**AGFG1 (Arf-GAP domain and FG repeat-containing protein 1) in Homo sapiens (entries 1 to 288 of 865)**

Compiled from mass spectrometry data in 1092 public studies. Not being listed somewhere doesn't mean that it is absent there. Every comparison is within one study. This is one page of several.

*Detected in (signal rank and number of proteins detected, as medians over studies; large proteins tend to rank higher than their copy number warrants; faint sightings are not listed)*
1321N1 cells  no. 570 of 11000 (1 study)
lung microvascular endothelial cells  no. 510 of 4600 (1 study)
K029A cells  no. 620 of 6600 (1 study)
tumor pericytes  no. 580 of 5600 (1 study)
neural retina  no. 230 of 810 (1 study)
metastatic tumor  no. 410 of 2100 (1 study)
BeWo b30 cells  no. 630 of 4000 (1 study)
LS180 cells  no. 1100 of 11000 (1 study)
A549-ACE2 cells (Homo sapiens with Severe acute respiratory syndrome-related coronavirus)  no. 800 of 5700 (1 study)
endometrial organoids  no. 350 of 1100 (1 study)
GSC456 glioblastoma stem cells  no. 1000 of 7000 (1 study)
SKOV3-IP1 cells  no. 1000 of 6300 (1 study)
RCC4 cells  no. 1000 of 6300 (1 study)
chorionic villus  no. 340 of 680 (1 study)
SEM cells  no. 1200 of 8100 (1 study)
NCI-H2030 cells  no. 1000 of 5600 (2 studies, 900 to 1200)
mature monocyte-derived dendritic cells  no. 850 of 3800 (1 study)
pancreatic stellate cells  no. 910 of 4200 (1 study)
A549 cells (Homo sapiens with Simian adenovirus Y25 with Severe acute respiratory syndrome coronavirus 2)  no. 1100 of 6400 (1 study)
tonsil  no. 1000 of 5000 (1 study)
BT40 cells  no. 980 of 4600 (1 study)
iPSC-derived neuronal cells  no. 1300 of 7600 (1 study)
luminal progenitor cells  no. 1100 of 5800 (1 study)
cartilage chondrocytes  no. 820 of 3100 (1 study)
SK-MEL-28 cells  no. 1500 of 11000 (1 study)
anterior lens capsule  no. 1100 of 5500 (1 study)
monocyte-derived mature dendritic cells  no. 940 of 3900 (1 study)
MCF7 and T47D cells  no. 1300 of 7400 (1 study)
mature monocyte-derived dendritic cells (Homo sapiens with human herpesvirus 1)  no. 930 of 3800 (1 study)
MRC-5 cells (Homo sapiens with Simian adenovirus Y25 with Severe acute respiratory syndrome coronavirus 2)  no. 1200 of 5900 (1 study)
lymphoma cell lines  no. 1500 of 9100 (1 study)
bronchial epithelial cells (Homo sapiens with Severe acute respiratory syndrome coronavirus 2)  no. 1100 of 5400 (1 study)
SK-MEL-2 cells  no. 1200 of 6600 (1 study)
OPM-2 cells  no. 1400 of 8100 (1 study)
monocytes  no. 840 of 2900 (4 studies, 480 to 1400)
monocyte-derived mature dendritic cells (Homo sapiens with Human alphaherpesvirus 1)  no. 980 of 3900 (1 study)
A549 cells  no. 1200 of 6200 (31 studies, middle half 1000 to 1800)
A375R cells  no. 1200 of 5600 (1 study)
NCI-H23 cells  no. 1200 of 5400 (2 studies, 1100 to 1200)
iPSC-derived retinal pigment epithelium  no. 1400 of 7600 (1 study)
pericytes (Homo sapiens with Severe acute respiratory syndrome coronavirus 2)  no. 1300 of 6500 (1 study)
monocyte-derived mature dendritic cells (Homo sapiens with Human alphaherpesvirus 2)  no. 1000 of 3900 (1 study)
mature monocyte-derived dendritic cells (Homo sapiens with human herpesvirus 2)  no. 1000 of 3800 (1 study)
mesenchymal stem cells  no. 1300 of 6300 (3 studies, 1300 to 2200)
glioblastoma tumor  no. 920 of 3100 (1 study)
myotubes  no. 970 of 3500 (2 studies, 930 to 1000)
hESC-derived organoids  no. 1400 of 7200 (1 study)
peripheral blood mononuclear cells  no. 1300 of 6100 (4 studies, 1000 to 2100)
LP-1 cells  no. 1500 of 8100 (1 study)
prostate cancer organoids  no. 1400 of 7100 (1 study)
bronchial epithelial cells (Homo sapiens with Severe acute respiratory syndrome-related coronavirus)  no. 1300 of 5400 (1 study)
blood serum  no. 620 of 1300 (1 study)
aortic smooth muscle cells  no. 1200 of 5300 (1 study)
cultured breast cell line  no. 1400 of 6900 (1 study)
HGEK-16 gingival keratinocytes (Homo sapiens with Aggregatibacter aphrophilus with Aggregatibacter actinomycetemcomitans)  no. 1000 of 3300 (1 study)
pancreatic cancer cells  no. 1400 of 6300 (3 studies, 1100 to 3500)
maternal-fetal contact region  no. 610 of 1200 (1 study)
pericytes (Homo sapiens with Human immunodeficiency virus 1 with Severe acute respiratory syndrome coronavirus 2)  no. 1400 of 6500 (1 study)
embryo  no. 610 of 1200 (1 study)
colon cancer cells  no. 1400 of 6100 (1 study)
naive B cells  no. 1000 of 3300 (2 studies, 700 to 1300)
midbrain organoids  no. 1200 of 4400 (2 studies, 920 to 1500)
U-87 MG cells  no. 1600 of 7900 (2 studies, 1400 to 1800)
intestine  no. 840 of 2200 (1 study)
testis  no. 1400 of 5700 (1 study)
H1299 cells  no. 1600 of 7300 (3 studies, 1500 to 3200)
H1944 cells  no. 960 of 2700 (1 study)
NCI-H929 cells  no. 1700 of 8500 (1 study)
Huh7 cells  no. 1600 of 7300 (10 studies, middle half 1200 to 2600)
leukocytes  no. 560 of 880 (1 study)
mammary epithelial and breast cancer cell lines  no. 1200 of 4300 (1 study)
OECM-1 cells  no. 1600 of 6700 (1 study)
HGEK-16 gingival keratinocytes (Homo sapiens with Aggregatibacter aphrophilus)  no. 1100 of 3300 (1 study)
T24 cells  no. 1400 of 5700 (3 studies, 1300 to 2800)
cervical squamous cell carcinoma cells  no. 1500 of 6300 (1 study)
trophectoderm stem cells  no. 1000 of 3000 (1 study)
TIG-3 cells  no. 1600 of 6700 (1 study)
trophectoderm-like cells  no. 1800 of 8600 (1 study)
ACH-3P cells  no. 1000 of 2600 (1 study)
BLM cells  no. 1700 of 7700 (1 study)
HFE145 cells  no. 960 of 2400 (1 study)
cancer-associated fibroblasts  no. 1600 of 6700 (2 studies, 940 to 2300)
metastatic pancreatic ductal adenocarcinoma tumor  no. 1700 of 7000 (1 study)
H4 neuroglioma cells  no. 1200 of 3500 (1 study)
dental pulp stem cells  no. 1300 of 4400 (1 study)
A-498 cells  no. 1500 of 5300 (2 studies, 1400 to 1500)
LX-2 cells  no. 1700 of 7300 (2 studies, 940 to 2500)
Huh-7 Lunet cells  no. 1000 of 2700 (1 study)
CD34+ hematopoietic stem/progenitor cells  no. 1700 of 7000 (1 study)
pancreatic tumor  no. 1800 of 7600 (3 studies, 1400 to 2600)
cholangiocytes  no. 1700 of 7500 (1 study)
PC-3 cells  no. 1600 of 6600 (8 studies, middle half 1300 to 2000)
blood neutrophils  no. 1300 of 3900 (8 studies, middle half 1000 to 1500)
coronary artery endothelial cells  no. 1400 of 4700 (3 studies, 1200 to 2200)
EGI-1 cells  no. 1600 of 5800 (1 study)
HUVEC-CS cells  no. 1600 of 5900 (1 study)
AC16 cells (Homo sapiens with Severe acute respiratory syndrome coronavirus 2)  no. 1400 of 4400 (1 study)
A549-hACE2 cells (Homo sapiens with Severe acute respiratory syndrome coronavirus 2)  no. 1700 of 6700 (1 study)
hTERT RPE-1 cells  no. 1700 of 7100 (3 studies, 1600 to 1900)
lentoid bodies  no. 1900 of 8700 (1 study)
trophoblast stem cells  no. 1500 of 5200 (2 studies, 1200 to 1800)
AMO-1 cells  no. 1500 of 5300 (1 study)
intestinal organoid monolayers (Homo sapiens with microbial community)  no. 1700 of 6300 (1 study)
imBMEP-A cells  no. 1200 of 3500 (1 study)
A1847 cells  no. 1400 of 4400 (1 study)
IMR-90 cells  no. 1800 of 7500 (1 study)
AC16 cells  no. 1700 of 6500 (2 studies)
mammary xenograft tumor (Homo sapiens with Mus musculus)  no. 1900 of 8100 (1 study)
Huh7 cells (Homo sapiens with Severe acute respiratory syndrome coronavirus 2)  no. 1600 of 5900 (2 studies, 1200 to 2000)
umbilical vein endothelial cells  no. 1600 of 5400 (5 studies, 730 to 2800)
Caki-2 cells  no. 1200 of 3300 (1 study)
BEAS-2B cells  no. 1500 of 5100 (2 studies, 1300 to 1800)
NUGC-4 cells  no. 1000 of 2300 (1 study)
T-ALL cells  no. 1900 of 7500 (1 study)
gastric cancer cell lines  no. 1900 of 7500 (1 study)
HMy2.C1R cells  no. 1900 of 7700 (1 study)
LPS141 cells  no. 1800 of 6600 (1 study)
B cells  no. 1400 of 4400 (2 studies, 780 to 2100)
SNU-387 cells  no. 1700 of 6300 (2 studies, 1500 to 1900)
A549-hACE2 cells  no. 1800 of 6700 (1 study)
pancreatic cancer cell lines  no. 1300 of 3500 (1 study)
SCC61 cells  no. 1200 of 3300 (1 study)
middle temporal gyrus  no. 1200 of 3200 (1 study)
ABC-1 cells  no. 1300 of 3300 (1 study)
dorsolateral prefrontal cortex  no. 1200 of 2800 (1 study)
germinal vesicle oocytes  no. 1700 of 6000 (1 study)
OV81.2 cells  no. 1900 of 7200 (1 study)
H460 cells  no. 1500 of 4800 (2 studies, 780 to 2200)
DKFZ-BT66 cells  no. 1700 of 5700 (1 study)
MKN45 cells  no. 1100 of 2400 (1 study)
H1792 cells  no. 1200 of 2900 (1 study)
pericytes  no. 1800 of 6500 (1 study)
HGEK-16 gingival keratinocytes  no. 1200 of 3100 (1 study)
SCaBER cells  no. 1600 of 5400 (1 study)
MRC-5 cells  no. 1500 of 4700 (2 studies, 1200 to 1800)
HCT-15 cells  no. 1700 of 5900 (2 studies, 1300 to 2100)
451Lu cells  no. 1400 of 4000 (1 study)
HMEC-1 cells  no. 1300 of 3300 (1 study)
A549 cells (Homo sapiens with Severe acute respiratory syndrome coronavirus 2)  no. 1400 of 4100 (4 studies, 1100 to 2400)
DU145 cells  no. 1800 of 6200 (2 studies, 1200 to 2300)
iPSC-derived astrocytes (Homo sapiens with JC polyomavirus)  no. 1900 of 7600 (1 study)
sensorimotor cortex  no. 1300 of 3200 (1 study)
HBEC3-KT cells  no. 1500 of 4600 (1 study)
NCI-H1568 cells  no. 1900 of 7200 (1 study)
platelets  no. 1300 of 3500 (5 studies, 900 to 1400)
JJN-3 cells  no. 2100 of 8400 (1 study)
ACHN cells  no. 1300 of 3400 (1 study)
prefrontal cortex  no. 2100 of 8500 (1 study)
pancreatic β-like cell spheroids  no. 1100 of 2400 (1 study)
intestinal epithelial cell monolayers  no. 1700 of 5500 (1 study)
Patu-T cells  no. 1200 of 2800 (1 study)
microglia  no. 1900 of 7200 (1 study)
myoblasts  no. 1200 of 2700 (2 studies, 1000 to 1300)
SD-1 cells  no. 1700 of 5700 (1 study)
Panc 10.05 cells  no. 1700 of 5500 (1 study)
skin organoid epidermis  no. 1900 of 7100 (1 study)
NT2-D1 cells  no. 1600 of 4800 (1 study)
embryoid bodies  no. 2000 of 7200 (1 study)
Huh1 cells  no. 1800 of 5900 (2 studies, 1600 to 1900)
SW1990 cells  no. 1900 of 7000 (1 study)
Huh7 cells (Homo sapiens with MERS coronavirus)  no. 1900 of 6900 (1 study)
DKFZ-BT40 cells  no. 1700 of 5600 (1 study)
alveolar type 2 epithelial cells  no. 1200 of 2600 (1 study)
iPSC-derived myoblasts  no. 1800 of 5700 (1 study)
HLE-B3 cells  no. 1600 of 4600 (1 study)
motor cortex  no. 1300 of 3000 (1 study)
patient-derived glioblastoma cells  no. 1500 of 4100 (1 study)
brain  no. 1600 of 4700 (5 studies, 1300 to 2300)
SNU-423 cells  no. 1900 of 6600 (1 study)
urothelial tumoroids  no. 1400 of 3800 (1 study)
Huh7 cells (Homo sapiens with SARS coronavirus)  no. 1900 of 6500 (1 study)
LM3 cells  no. 1700 of 5300 (1 study)
foreskin fibroblasts  no. 1600 of 4900 (2 studies, 1300 to 1900)
urothelial tumor cells  no. 1400 of 3700 (1 study)
myoblasts (Homo sapiens with Zika virus)  no. 1300 of 3300 (1 study)
dermal microvascular endothelial cells  no. 1900 of 6700 (2 studies, 1800 to 2000)
HGEK-16 gingival keratinocytes (Homo sapiens with Aggregatibacter actinomycetemcomitans)  no. 1400 of 3300 (1 study)
placenta barrier model  no. 2000 of 7000 (1 study)
U1 cells (Homo sapiens with Human immunodeficiency virus 1)  no. 1900 of 6400 (1 study)
TT cells  no. 2100 of 8100 (1 study)
SNU-C5 cells (Homo sapiens with Escherichia coli)  no. 2300 of 9100 (1 study)
hippocampal graft (Homo sapiens with Mus musculus)  no. 2100 of 7600 (1 study)
VL-17A cells  no. 1900 of 6100 (1 study)
SW1710 cells  no. 1200 of 2500 (1 study)
HEL92.1.7 cells  no. 1800 of 5800 (1 study)
induced pluripotent stem cells  no. 2100 of 7500 (16 studies, middle half 1600 to 2800)
iPSC-derived cardiomyocytes  no. 1900 of 6100 (6 studies, 1700 to 2800)
OCI-AML2 cells  no. 1700 of 5200 (2 studies, 1300 to 2200)
synovial membrane  no. 2000 of 7000 (1 study)
macrophages  no. 1500 of 3900 (1 study)
iPSC-derived neurons  no. 2000 of 6800 (6 studies, 1100 to 3200)
143B cells  no. 1600 of 4500 (1 study)
colon  no. 1600 of 4400 (5 studies, 920 to 2500)
CaOV3 cells  no. 1700 of 5000 (1 study)
monocyte-derived macrophages  no. 1800 of 5700 (7 studies, 1400 to 4000)
DAOY cells  no. 1900 of 5900 (2 studies, 1800 to 1900)
liver metastasis  no. 2000 of 7000 (1 study)
monocytes (Homo sapiens with Zika virus)  no. 1300 of 2800 (1 study)
SK-N-BE(2) cells  no. 2000 of 6600 (2 studies, 870 to 3100)
HAP1 cells  no. 2100 of 7100 (10 studies, middle half 1900 to 2400)
hCMEC/D3 cells  no. 1800 of 5500 (2 studies, 1700 to 1900)
CD4+ T cells  no. 2100 of 7700 (3 studies, 1500 to 3900)
ERα-CALUX cells  no. 1700 of 4700 (1 study)
T-REx-293 cells  no. 2100 of 7100 (2 studies, 1800 to 2300)
Expi293F cells  no. 1400 of 3400 (1 study)
HMC3 cells  no. 2200 of 8100 (2 studies, 1900 to 2500)
kidney tubular epithelial cells  no. 2400 of 9200 (1 study)
premotor cortex  no. 1500 of 3700 (1 study)
brown adipocytes  no. 1400 of 3100 (1 study)
RD cells  no. 2200 of 7700 (2 studies, 1900 to 2400)
aortic valve  no. 1500 of 3800 (1 study)
MCF10A cells  no. 1700 of 4500 (10 studies, middle half 1600 to 2100)
Calu-3 cells (Homo sapiens with Severe acute respiratory syndrome coronavirus 2)  no. 2200 of 7400 (4 studies, 1600 to 2400)
SK-OV-3 cells  no. 1600 of 3900 (5 studies, 450 to 2000)
cerebral cortex  no. 1900 of 5500 (5 studies, 1800 to 2800)
Jurkat cells  no. 1900 of 5600 (17 studies, middle half 1500 to 2300)
granulosa cells  no. 1600 of 4000 (4 studies, 1200 to 2000)
placenta  no. 1300 of 2500 (1 study)
fibroblasts (Homo sapiens with Murine respirovirus)  no. 2200 of 7300 (1 study)
H441 cells  no. 2200 of 7600 (3 studies, 1600 to 3000)
UPMM3 cells  no. 1400 of 3200 (1 study)
SNU-C5 cells  no. 2300 of 8000 (1 study)
cardiac fibroblasts  no. 1400 of 3200 (2 studies, 1300 to 1500)
naive pluripotent stem cells  no. 1700 of 4300 (1 study)
mesangial cells  no. 2100 of 6800 (1 study)
SK-MEL-147 cells  no. 2300 of 8000 (1 study)
Caki-1 cells  no. 1500 of 3400 (1 study)
A2780 cells  no. 2000 of 6100 (4 studies, 890 to 2400)
COR-L24 cells  no. 2300 of 8500 (1 study)
BT-549 cells  no. 2000 of 5900 (4 studies, 1600 to 2300)
HepG2 cells  no. 2000 of 6200 (19 studies, middle half 1700 to 2300)
placental villi (Homo sapiens with Zika virus)  no. 1400 of 3200 (1 study)
RPE1 cells  no. 1700 of 4600 (3 studies, 1700 to 1800)
melanoma tumor  no. 1300 of 2700 (1 study)
HEL cells  no. 1900 of 5500 (1 study)
Ishikawa cells  no. 1900 of 5400 (2 studies, 1800 to 1900)
SK-N-BE(2)-C cells  no. 1800 of 4700 (1 study)
colorectal cancer organoids  no. 2000 of 6200 (3 studies, 1400 to 2900)
skin fibroblasts  no. 1700 of 4500 (5 studies, 450 to 2400)
HFF-1 cells  no. 2200 of 7200 (2 studies, 1900 to 2500)
293T cells (Homo sapiens with Severe acute respiratory syndrome coronavirus 2)  no. 2300 of 7600 (1 study)
Panc-1 cells  no. 2000 of 6200 (6 studies, 1100 to 3500)
RPTEC/TERT1 cells  no. 1500 of 3300 (2 studies, 1400 to 1600)
A549 cells (Homo sapiens with Influenza A virus)  no. 2200 of 7100 (4 studies, 1200 to 3500)
SK-BR-3 cells  no. 1900 of 5600 (3 studies, 1700 to 3200)
pluripotent stem cells  no. 1900 of 5600 (1 study)
HT-1080 cells  no. 1800 of 5000 (5 studies, 1300 to 3000)
lung  no. 1800 of 4700 (7 studies, 690 to 2700)
dermal lymphatic endothelial cells  no. 1800 of 4600 (1 study)
coronary artery smooth muscle cells  no. 1600 of 3600 (2 studies, 1400 to 1700)
BT-20 cells  no. 2000 of 6000 (2 studies, 1800 to 2200)
A549-ACE2 cells (Homo sapiens with Severe acute respiratory syndrome coronavirus 2)  no. 2000 of 5700 (3 studies, 810 to 2200)
ECRF24 cells  no. 1500 of 3300 (1 study)
293T cells  no. 2300 of 7600 (1 study)
bronchial epithelial cells  no. 1800 of 4600 (2 studies, 1200 to 2300)
intermediate monocytes  no. 1700 of 4100 (1 study)
OKF6/TERT1 cells  no. 1700 of 4100 (1 study)
MEG-01 cells  no. 2200 of 7300 (2 studies, 1800 to 2700)
NCI-H838 cells  no. 1500 of 3100 (1 study)
endothelial cells  no. 1700 of 4300 (1 study)
CD8+ T cells  no. 1300 of 2600 (3 studies, 980 to 1700)
cultured adipocytes  no. 2000 of 6000 (1 study)
lung adenocarcinoma cells  no. 2200 of 7100 (2 studies, 1600 to 2800)
EBC-1 cells  no. 2200 of 7100 (1 study)
choroid plexus organoids  no. 2100 of 6300 (1 study)
embryonic stem cells  no. 2200 of 7200 (5 studies, 1600 to 2800)
UPMM2 cells  no. 1400 of 3000 (1 study)
HCA2 fibroblasts  no. 1200 of 2000 (1 study)
JHOC-5 cells  no. 2200 of 6900 (2 studies, 2000 to 2400)
pancreatic islets  no. 1900 of 5200 (2 studies, 1500 to 2400)
Hep3B2.1-7 cells  no. 2200 of 6600 (1 study)
synovial fibroblasts  no. 1700 of 4100 (2 studies, 1300 to 2100)
T cells  no. 1700 of 4000 (7 studies, 820 to 2600)
iPS cells  no. 1700 of 3800 (4 studies, 1400 to 1800)
OVCAR-3 cells  no. 2300 of 7300 (3 studies, 1200 to 4200)
dermal fibroblasts  no. 2000 of 5300 (10 studies, middle half 1500 to 2400)
A549 cells (Homo sapiens with Influenza B virus)  no. 2000 of 5300 (1 study)
NBL-S cells  no. 1700 of 3900 (1 study)
MFM223 and MDA-MB-231 cells  no. 2200 of 6900 (1 study)
endothelial colony forming cells  no. 2500 of 8300 (1 study)
naive T cells  no. 2000 of 5400 (1 study)
neutrophils  no. 1400 of 2900 (5 studies, 1000 to 2200)
memory T cells  no. 2000 of 5500 (1 study)
lung tumor  no. 1900 of 4700 (5 studies, 1700 to 2900)
OVCAR-8 cells  no. 2100 of 6300 (2 studies, 2100 to 2200)
MNT-1 cells  no. 2000 of 5800 (2 studies, 1700 to 2400)
entorhinal cortex  no. 1900 of 4800 (1 study)
occipital cortex  no. 1700 of 3800 (1 study)